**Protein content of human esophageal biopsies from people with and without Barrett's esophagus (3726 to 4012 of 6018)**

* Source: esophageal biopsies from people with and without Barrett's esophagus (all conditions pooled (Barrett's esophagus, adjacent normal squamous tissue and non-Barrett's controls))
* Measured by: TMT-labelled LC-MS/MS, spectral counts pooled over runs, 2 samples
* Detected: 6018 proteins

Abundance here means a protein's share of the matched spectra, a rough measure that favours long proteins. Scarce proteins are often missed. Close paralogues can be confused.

* SMAD4 – Mothers against decapentaplegic homolog 4 | 33 ppm
* DNAJC2 – DnaJ homolog subfamily C member 2 | 33 ppm
* DNAJC1 – DnaJ homolog subfamily C member 1 | 33 ppm
* TRAPPC13 – Trafficking protein particle complex subunit 13 | 33 ppm
* ABTB3 – Ankyrin repeat- and BTB/POZ domain-containing protein 3 | 33 ppm
* PIK3C2A – Phosphatidylinositol 4-phosphate 3-kinase C2 domain-containing subunit alpha | 33 ppm
* ITGA3 – Integrin alpha-3 | 33 ppm
* PKP4 – Plakophilin-4 | 33 ppm
* USP16 – Ubiquitin carboxyl-terminal hydrolase 16 | 33 ppm
* DDX24 – ATP-dependent RNA helicase DDX24 | 33 ppm
* ELAC2 – Zinc phosphodiesterase ELAC protein 2 | 33 ppm
* ALDH1L2 – Mitochondrial 10-formyltetrahydrofolate dehydrogenase | 33 ppm
* MAP4K5 – Mitogen-activated protein kinase kinase kinase kinase 5 | 33 ppm
* RECQL5 – ATP-dependent DNA helicase Q5 | 33 ppm
* FUT8 – Alpha-(1,6)-fucosyltransferase | 33 ppm
* CLPB – Mitochondrial disaggregase | 33 ppm
* ASCC2 – Activating signal cointegrator 1 complex subunit 2 | 33 ppm
* RAI14 – Ankycorbin | 33 ppm
* SPON1 – Spondin-1 | 33 ppm
* AFG2A – ATPase family gene 2 protein homolog A | 33 ppm
* GCHFR – GTP cyclohydrolase 1 feedback regulatory protein | 32 ppm
* GCSH – Glycine cleavage system H protein, mitochondrial | 32 ppm
* RLIG1 – RNA ligase 1 | 32 ppm
* PAIP2B – Polyadenylate-binding protein-interacting protein 2B | 32 ppm
* MRPS33 – Small ribosomal subunit protein mS33 | 32 ppm
* ENY2 – Transcription and mRNA export factor ENY2 | 32 ppm
* TRIM4 – E3 ubiquitin-protein ligase TRIM4 | 32 ppm
* MYADM – Myeloid-associated differentiation marker | 32 ppm
* LGALS12 – Galectin-12 | 32 ppm
* UBE2E1 – Ubiquitin-conjugating enzyme E2 E1 | 32 ppm
* NCSTN – Nicastrin | 32 ppm
* IGHV1-69 – Immunoglobulin heavy variable 1-69 | 32 ppm
* FBXO3 – F-box only protein 3 | 32 ppm
* KIF15 – Kinesin-like protein KIF15 | 32 ppm
* PRPF39 – Pre-mRNA-processing factor 39 | 32 ppm
* SYVN1 – E3 ubiquitin-protein ligase synoviolin | 32 ppm
* FADD – FAS-associated death domain protein | 32 ppm
* MRPS11 – Small ribosomal subunit protein uS11m | 32 ppm
* ROMO1 – Reactive oxygen species modulator 1 | 32 ppm
* LAMTOR3 – Ragulator complex protein LAMTOR3 | 32 ppm
* C1QC – Complement C1q subcomponent subunit C | 32 ppm
* MRPL9 – Large ribosomal subunit protein bL9m | 32 ppm
* TCEA3 – Transcription elongation factor A protein 3 | 32 ppm
* CYP4F11 – Cytochrome P450 4F11 | 32 ppm
* PPP2R5C – Serine/threonine-protein phosphatase 2A 56 kDa regulatory subunit gamma isoform | 32 ppm
* RAP1A – Ras-related protein Rap-1A | 32 ppm
* CWC27 – Spliceosome-associated protein CWC27 homolog | 32 ppm
* CHCHD2 – Coiled-coil-helix-coiled-coil-helix domain-containing protein 2 | 32 ppm
* HIGD1A – HIG1 domain family member 1A, mitochondrial | 32 ppm
* LAMTOR2 – Ragulator complex protein LAMTOR2 | 32 ppm
* TFEB – Transcription factor EB | 32 ppm
* DNASE2 – Deoxyribonuclease-2-alpha | 32 ppm
* MPZL2 – Myelin protein zero-like protein 2 | 32 ppm
* CUTA – Protein CutA | 32 ppm
* BAD – Bcl2-associated agonist of cell death | 32 ppm
* ARPIN – Arpin | 32 ppm
* SDC4 – Syndecan-4 | 32 ppm
* RIOX2 – Ribosomal oxygenase 2 | 32 ppm
* HDDC3 – Guanosine-3',5'-bis(diphosphate) 3'-pyrophosphohydrolase MESH1 | 32 ppm
* UTP25 – U3 small nucleolar RNA-associated protein 25 homolog | 32 ppm
* PDE4DIP – Myomegalin | 32 ppm
* QNG1 – Queuosine 5'-phosphate N-glycosylase/hydrolase | 32 ppm
* CACNA2D1 – Voltage-dependent calcium channel subunit alpha-2/delta-1 | 32 ppm
* CBL – E3 ubiquitin-protein ligase CBL | 32 ppm
* HLA-DRA – HLA class II histocompatibility antigen, DR alpha chain | 32 ppm
* ARIH2 – E3 ubiquitin-protein ligase ARIH2 | 32 ppm
* TRIM38 – E3 ubiquitin-protein ligase TRIM38 | 32 ppm
* NUDT4 – Diphosphoinositol polyphosphate phosphohydrolase 2 | 32 ppm
* YIPF3 – Protein YIPF3 | 32 ppm
* ARFIP2 – Arfaptin-2 | 32 ppm
* CCDC12 – Coiled-coil domain-containing protein 12 | 32 ppm
* AIDA – Axin interactor, dorsalization-associated protein | 32 ppm
* TMEM70 – Transmembrane protein 70, mitochondrial | 32 ppm
* PARD6G – Partitioning defective 6 homolog gamma | 32 ppm
* PAIP1 – Polyadenylate-binding protein-interacting protein 1 | 32 ppm
* SHFL – Shiftless antiviral inhibitor of ribosomal frameshifting protein | 32 ppm
* RUFY2 – RUN and FYVE domain-containing protein 2 | 32 ppm
* HMBS – Porphobilinogen deaminase | 32 ppm
* BTAF1 – TATA-binding protein-associated factor 172 | 29 ppm
* RBM6 – RNA-binding protein 6 | 29 ppm
* LDLR – Low-density lipoprotein receptor | 29 ppm
* SURF6 – Surfeit locus protein 6 | 29 ppm
* ATP9A – Probable phospholipid-transporting ATPase IIA | 29 ppm
* SIPA1L1 – Signal-induced proliferation-associated 1-like protein 1 | 29 ppm
* UNC13B – Protein unc-13 homolog B | 29 ppm
* ITPR1 – Inositol 1,4,5-trisphosphate-gated calcium channel ITPR1 | 29 ppm
* POLD1 – DNA polymerase delta catalytic subunit | 29 ppm
* PEX1 – Peroxisomal ATPase PEX1 | 29 ppm
* WRNIP1 – ATPase WRNIP1 | 29 ppm
* LIMD1 – LIM domain-containing protein 1 | 29 ppm
* RNF114 – E3 ubiquitin-protein ligase RNF114 | 29 ppm
* ANKLE2 – Ankyrin repeat and LEM domain-containing protein 2 | 29 ppm
* LARP7 – La-related protein 7 | 29 ppm
* WDR81 – WD repeat-containing protein 81 | 29 ppm
* HECTD3 – E3 ubiquitin-protein ligase HECTD3 | 29 ppm
* CWF19L1 – CWF19-like protein 1 | 29 ppm
* LUZP1 – Leucine zipper protein 1 | 29 ppm
* ZC3HC1 – Zinc finger C3HC-type protein 1 | 29 ppm
* ARMC8 – Armadillo repeat-containing protein 8 | 29 ppm
* NOTCH3 – Neurogenic locus notch homolog protein 3 | 29 ppm
* MLKL – Mixed lineage kinase domain-like protein | 29 ppm
* RNF214 – RING finger protein 214 | 29 ppm
* CREBBP – CREB-binding protein | 29 ppm
* FAM120B – Constitutive coactivator of peroxisome proliferator-activated receptor gamma | 29 ppm
* NUDT16L1 – Tudor-interacting repair regulator protein | 29 ppm
* TRIM56 – E3 ubiquitin-protein ligase TRIM56 | 29 ppm
* ADAM17 – Disintegrin and metalloproteinase domain-containing protein 17 | 29 ppm
* PGGT1B – Geranylgeranyl transferase type-1 subunit beta | 29 ppm
* PHKA1 – Phosphorylase b kinase regulatory subunit alpha, skeletal muscle isoform | 29 ppm
* MKI67 – Proliferation marker protein Ki-67 | 29 ppm
* DNMT1 – DNA (cytosine-5)-methyltransferase 1 | 29 ppm
* HOMER3 – Homer protein homolog 3 | 29 ppm
* TMLHE – Trimethyllysine dioxygenase, mitochondrial | 29 ppm
* MRC2 – C-type mannose receptor 2 | 29 ppm
* MALT1 – Mucosa-associated lymphoid tissue lymphoma translocation protein 1 | 29 ppm
* MRC1 – Macrophage mannose receptor 1 | 29 ppm
* PTPN2 – Tyrosine-protein phosphatase non-receptor type 2 | 29 ppm
* GMFG – Glia maturation factor gamma | 29 ppm
* CIRBP – Cold-inducible RNA-binding protein | 29 ppm
* OVCA2 – Esterase OVCA2 | 29 ppm
* ISOC2 – Isochorismatase domain-containing protein 2 | 29 ppm
* SST – Somatostatin | 29 ppm
* IFI30 – Gamma-interferon-inducible lysosomal thiol reductase | 29 ppm
* PECAM1 – Platelet endothelial cell adhesion molecule | 29 ppm
* SERPINA5 – Plasma serine protease inhibitor | 29 ppm
* COQ8B – Atypical kinase COQ8B, mitochondrial | 29 ppm
* ABCB8 – Mitochondrial potassium channel ATP-binding subunit | 29 ppm
* IDI1 – Isopentenyl-diphosphate Delta-isomerase 1 | 29 ppm
* EMG1 – Ribosomal RNA small subunit methyltransferase NEP1 | 29 ppm
* TBCK – TBC domain-containing protein kinase-like protein | 29 ppm
* DDX54 – ATP-dependent RNA helicase DDX54 | 29 ppm
* PLEKHO2 – Pleckstrin homology domain-containing family O member 2 | 29 ppm
* PTGR2 – Prostaglandin reductase 2 | 29 ppm
* ITPRIP – Inositol 1,4,5-trisphosphate receptor-interacting protein | 29 ppm
* RINT1 – RAD50-interacting protein 1 | 29 ppm
* NAA35 – N-alpha-acetyltransferase 35, NatC auxiliary subunit | 29 ppm
* CDKAL1 – Threonylcarbamoyladenosine tRNA methylthiotransferase | 29 ppm
* TOMM34 – Mitochondrial import receptor subunit TOM34 | 29 ppm
* PUM3 – Pumilio homolog 3 | 29 ppm
* GTF2B – Transcription initiation factor IIB | 29 ppm
* HDAC4 – Histone deacetylase 4 | 29 ppm
* EIF2B2 – Translation initiation factor eIF2B subunit beta | 29 ppm
* VPS41 – Vacuolar protein sorting-associated protein 41 homolog | 29 ppm
* GGCX – Vitamin K-dependent gamma-carboxylase | 29 ppm
* GGT5 – Glutathione hydrolase 5 proenzyme | 29 ppm
* DPP4 – Dipeptidyl peptidase 4 | 29 ppm
* CYP3A5 – Cytochrome P450 3A5 | 29 ppm
* RXRA – Retinoic acid receptor RXR-alpha | 29 ppm
* XRCC1 – DNA repair protein XRCC1 | 29 ppm
* MAP2 – Microtubule-associated protein 2 | 29 ppm
* GATB – Glutamyl-tRNA(Gln) amidotransferase subunit B, mitochondrial | 29 ppm
* RAD21 – Double-strand-break repair protein rad21 homolog | 29 ppm
* PPIP5K2 – Inositol hexakisphosphate and diphosphoinositol-pentakisphosphate kinase 2 | 29 ppm
* ACOT8 – Acyl-coenzyme A thioesterase 8 | 29 ppm
* DNAJA3 – DnaJ homolog subfamily A member 3, mitochondrial | 29 ppm
* SNX18 – Sorting nexin-18 | 29 ppm
* TMEM79 – Transmembrane protein 79 | 29 ppm
* ARL3 – ADP-ribosylation factor-like protein 3 | 29 ppm
* KIF1B – Kinesin-like protein KIF1B | 29 ppm
* CAMK2G – Calcium/calmodulin-dependent protein kinase type II subunit gamma | 29 ppm
* KLC3 – Kinesin light chain 3 | 29 ppm
* SLC27A1 – Long-chain fatty acid transport protein 1 | 29 ppm
* CLIC2 – Chloride intracellular channel protein 2 | 29 ppm
* SULT2A1 – Sulfotransferase 2A1 | 29 ppm
* CYB5R2 – NADH-cytochrome b5 reductase 2 | 29 ppm
* NUDT19 – Acyl-coenzyme A diphosphatase NUDT19 | 29 ppm
* PITPNM1 – Membrane-associated phosphatidylinositol transfer protein 1 | 29 ppm
* CA12 – Carbonic anhydrase 12 | 29 ppm
* UBL4A – Ubiquitin-like protein 4A | 29 ppm
* DNAJB2 – DnaJ homolog subfamily B member 2 | 29 ppm
* PAX9 – Paired box protein Pax-9 | 29 ppm
* RBCK1 – RanBP-type and C3HC4-type zinc finger-containing protein 1 | 29 ppm
* SUMO1 – Small ubiquitin-related modifier 1 | 29 ppm
* KDSR – 3-ketodihydrosphingosine reductase | 29 ppm
* FMOD – Fibromodulin | 29 ppm
* MRPS23 – Small ribosomal subunit protein mS23 | 29 ppm
* MRPS2 – Small ribosomal subunit protein uS2m | 29 ppm
* RASAL2 – Ras GTPase-activating protein nGAP | 29 ppm
* USE1 – Vesicle transport protein USE1 | 29 ppm
* AGPAT3 – 1-acyl-sn-glycerol-3-phosphate acyltransferase gamma | 29 ppm
* IL1RAP – Interleukin-1 receptor accessory protein | 29 ppm
* PLEKHA1 – Pleckstrin homology domain-containing family A member 1 | 29 ppm
* WDR41 – WD repeat-containing protein 41 | 29 ppm
* TBC1D17 – TBC1 domain family member 17 | 29 ppm
* CDC23 – Cell division cycle protein 23 homolog | 29 ppm
* DLG5 – Disks large homolog 5 | 29 ppm
* DLG3 – Disks large homolog 3 | 29 ppm
* AGPAT5 – 1-acyl-sn-glycerol-3-phosphate acyltransferase epsilon | 29 ppm
* SDSL – Serine dehydratase-like | 29 ppm
* CRELD1 – Protein disulfide isomerase CRELD1 | 29 ppm
* COG8 – Conserved oligomeric Golgi complex subunit 8 | 29 ppm
* TRAPPC9 – Trafficking protein particle complex subunit 9 | 29 ppm
* BAG1 – BAG family molecular chaperone regulator 1 | 29 ppm
* MAK16 – Protein MAK16 homolog | 29 ppm
* AQR – RNA helicase aquarius | 29 ppm
* NELFA – Negative elongation factor A | 29 ppm
* GIMAP4 – GTPase IMAP family member 4 | 29 ppm
* DVL3 – Segment polarity protein dishevelled homolog DVL-3 | 29 ppm
* BABAM2 – BRISC and BRCA1-A complex member 2 | 29 ppm
* SSR3 – Translocon-associated protein subunit gamma | 29 ppm
* LSM12 – Protein LSM12 | 29 ppm
* CISD3 – CDGSH iron-sulfur domain-containing protein 3, mitochondrial | 29 ppm
* COMMD9 – COMM domain-containing protein 9 | 29 ppm
* DLGAP4 – Disks large-associated protein 4 | 29 ppm
* SF3B6 – Splicing factor 3B subunit 6 | 29 ppm
* TRAF6 – TNF receptor-associated factor 6 | 29 ppm
* MRPL38 – Large ribosomal subunit protein mL38 | 29 ppm
* ATG5 – Autophagy protein 5 | 29 ppm
* VPS8 – Vacuolar protein sorting-associated protein 8 homolog | 29 ppm
* DCAF7 – DDB1- and CUL4-associated factor 7 | 29 ppm
* MTA1 – Metastasis-associated protein MTA1 | 29 ppm
* QRICH1 – Transcriptional regulator QRICH1 | 29 ppm
* SPART – Spartin | 29 ppm
* NBN – Nibrin | 29 ppm
* WDR47 – WD repeat-containing protein 47 | 29 ppm
* CYBB – NADPH oxidase 2 | 29 ppm
* UROD – Uroporphyrinogen decarboxylase | 29 ppm
* FDFT1 – Squalene synthase | 29 ppm
* MECR – Enoyl-[acyl-carrier-protein] reductase, mitochondrial | 29 ppm
* CAPS – Calcyphosin | 29 ppm
* RTF2 – Replication termination factor 2 | 29 ppm
* MRPL58 – Large ribosomal subunit protein mL62 | 29 ppm
* ATG9A – Autophagy-related protein 9A | 29 ppm
* DNAJB12 – DnaJ homolog subfamily B member 12 | 29 ppm
* DECR2 – Peroxisomal 2,4-dienoyl-CoA reductase [(3E)-enoyl-CoA-producing] | 29 ppm
* RAF1 – RAF proto-oncogene serine/threonine-protein kinase | 29 ppm
* CHMP6 – Charged multivesicular body protein 6 | 29 ppm
* SLC35B2 – Adenosine 3'-phospho 5'-phosphosulfate transporter 1 | 29 ppm
* PM20D2 – Xaa-Arg dipeptidase | 29 ppm
* CYP7B1 – Cytochrome P450 7B1 | 29 ppm
* WLS – Protein wntless homolog | 29 ppm
* SNX15 – Sorting nexin-15 | 29 ppm
* ALG9 – Alpha-1,2-mannosyltransferase ALG9 | 29 ppm
* FUNDC2 – FUN14 domain-containing protein 2 | 29 ppm
* TCEAL4 – Transcription elongation factor A protein-like 4 | 29 ppm
* MISP – Mitotic interactor and substrate of PLK1 | 29 ppm
* NXN – Nucleoredoxin | 29 ppm
* TOMM20 – Mitochondrial import receptor subunit TOM20 homolog | 29 ppm
* TRADD – Tumor necrosis factor receptor type 1-associated DEATH domain protein | 29 ppm
* TTN – Titin | 29 ppm
* PCBD1 – Pterin-4-alpha-carbinolamine dehydratase | 29 ppm
* RFC2 – Replication factor C subunit 2 | 29 ppm
* SRP19 – Signal recognition particle 19 kDa protein | 29 ppm
* PMM1 – Phosphomannomutase 1 | 29 ppm
* ACAP1 – Arf-GAP with coiled-coil, ANK repeat and PH domain-containing protein 1 | 29 ppm
* TMEM63A – Mechanosensitive cation channel TMEM63A | 29 ppm
* MRPS17 – Small ribosomal subunit protein uS17m | 29 ppm
* GSTM4 – Glutathione S-transferase Mu 4 | 29 ppm
* GNL3L – Guanine nucleotide-binding protein-like 3-like protein | 29 ppm
* UGCG – Ceramide glucosyltransferase | 29 ppm
* COL4A6 – Collagen alpha-6(IV) chain | 29 ppm
* DYNLT3 – Dynein light chain Tctex-type 3 | 29 ppm
* PRTN3 – Myeloblastin | 29 ppm
* LBP – Lipopolysaccharide-binding protein | 29 ppm
* ST6GAL1 – Beta-galactoside alpha-2,6-sialyltransferase 1 | 29 ppm
* SELENON – Selenoprotein N | 29 ppm
* IGHV3-49 – Immunoglobulin heavy variable 3-49 | 29 ppm
* IGLV7-43 – Immunoglobulin lambda variable 7-43 | 29 ppm
* MT-CYB – Cytochrome b | 29 ppm
* MTFP1 – Mitochondrial fission process protein 1 | 29 ppm
* IGLV8-61 – Immunoglobulin lambda variable 8-61 | 29 ppm
* MSMO1 – Methylsterol monooxygenase 1 | 29 ppm
* RPL22L1 – Ribosomal protein eL22-like | 29 ppm
* RARRES2 – Retinoic acid receptor responder protein 2 | 29 ppm
* EMC3 – ER membrane protein complex subunit 3 | 29 ppm
* RFK – Riboflavin kinase | 29 ppm
* TP53I11 – Tumor protein p53-inducible protein 11 | 29 ppm
* ICMT – Protein-S-isoprenylcysteine O-methyltransferase | 29 ppm
* THY1 – Thy-1 membrane glycoprotein | 29 ppm
* SELENOW – Selenoprotein W | 29 ppm
* TRAM1 – Translocating chain-associated membrane protein 1 | 29 ppm
* MRPL43 – Large ribosomal subunit protein mL43 | 29 ppm
* KMT2C – Histone-lysine N-methyltransferase 2C | 29 ppm
* CHCHD1 – Small ribosomal subunit protein mS37 | 29 ppm
* TMEM19 – Transmembrane protein 19 | 29 ppm
* GGA3 – ADP-ribosylation factor-binding protein GGA3 | 29 ppm
* VAMP3 – Vesicle-associated membrane protein 3 | 29 ppm
* CXCL17 – C-X-C motif chemokine 17 | 26 ppm
* NDRG3 – Protein NDRG3 | 26 ppm
* STK3 – Serine/threonine-protein kinase 3 | 26 ppm
* IGFL1 – Insulin growth factor-like family member 1 | 26 ppm
* CBFB – Core-binding factor subunit beta | 26 ppm
* SIRT5 – NAD-dependent protein deacylase sirtuin-5, mitochondrial | 26 ppm
* VTI1B – Vesicle transport through interaction with t-SNAREs homolog 1B | 26 ppm
* VPS37B – Vacuolar protein sorting-associated protein 37B | 26 ppm
* TMED4 – Transmembrane emp24 domain-containing protein 4 | 26 ppm
* C8G – Complement component C8 gamma chain | 26 ppm